Cavia porcellus MDH1 (Malate dehydrogenase)

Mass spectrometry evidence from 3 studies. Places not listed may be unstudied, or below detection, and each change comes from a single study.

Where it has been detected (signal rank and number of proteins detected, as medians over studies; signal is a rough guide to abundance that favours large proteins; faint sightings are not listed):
  retina  #64 of 6600 (1 study)
  cochlea  #37 of 1300 (1 study)
  sclera  #180 of 6100 (1 study)
  choroid  #210 of 6700 (1 study)

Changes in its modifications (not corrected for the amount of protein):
  S241 phosphorylation (XP_003467539.1): left ventricle free wall of guinea pig hearts | aortic constriction plus isoproterenol heart failure vs sham control | 1.6-fold higher (n=4)